ddx46 – Probable ATP-dependent RNA helicase DDX46 in Danio rerio

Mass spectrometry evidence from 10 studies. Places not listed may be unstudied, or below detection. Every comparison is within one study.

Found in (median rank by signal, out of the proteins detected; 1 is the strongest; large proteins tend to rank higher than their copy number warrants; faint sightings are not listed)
retina  rank 260 of 1300 (1 study)
embryo  rank 1300 of 3800 (3 studies, 300 to 1500)
larva  rank 1700 of 6000 (1 study)
larval trunk  rank 1700 of 5700 (1 study)
liver  rank 2800 of 5200 (1 study)
PAC2 cells  rank 3100 of 6400 (1 study)
sperm  rank 2700 of 4700 (1 study)
atrium  rank 3300 of 5300 (1 study)
ventricle  rank 3400 of 5000 (1 study)